## A2M Alpha-2-macroglobulin, Oryctolagus cuniculus

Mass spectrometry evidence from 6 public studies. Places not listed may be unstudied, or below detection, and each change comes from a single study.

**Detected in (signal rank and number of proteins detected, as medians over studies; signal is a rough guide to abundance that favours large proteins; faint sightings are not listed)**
heart left ventricle: #150 of 4300 (1 study)
liver (Oryctolagus cuniculus with Rabbit haemorrhagic disease virus): #200 of 1200 (1 study)
liver: #250 of 800 (3 studies, 110 to 280)

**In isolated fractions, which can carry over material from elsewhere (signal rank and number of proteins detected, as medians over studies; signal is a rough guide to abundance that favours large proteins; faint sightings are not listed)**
blood serum, depleted of abundant proteins: #3 of 310 (1 study)
blood serum, depleted of abundant proteins (Oryctolagus cuniculus with Schistosoma japonicum): #3 of 280 (1 study)
brain, extracellular vesicles: #100 of 1600 (1 study)